PA14_03360 (DUF3944 domain-containing protein), Pseudomonas aeruginosa [A0A0H2ZK79]

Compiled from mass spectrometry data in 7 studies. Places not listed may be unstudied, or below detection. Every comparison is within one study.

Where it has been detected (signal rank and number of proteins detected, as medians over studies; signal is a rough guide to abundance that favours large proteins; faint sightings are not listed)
cultured cells | rank 780 of 2600 (7 studies, 480 to 1800)

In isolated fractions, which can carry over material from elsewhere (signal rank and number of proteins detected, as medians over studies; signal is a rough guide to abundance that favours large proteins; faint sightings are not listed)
cultured cells, polyphosphate granule-enriched pellet | rank 180 of 720 (1 study)

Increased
nutrient-replete growth vs 48 h nitrogen starvation, in Pseudomonas aeruginosa UCBPP-PA14 cells in MOPS minimal medium: 3× (n=4)

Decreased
24 h carbon starvation (after nitrogen starvation) vs 48 h nitrogen starvation, in Pseudomonas aeruginosa UCBPP-PA14 cells in MOPS minimal medium: 2× (n=4)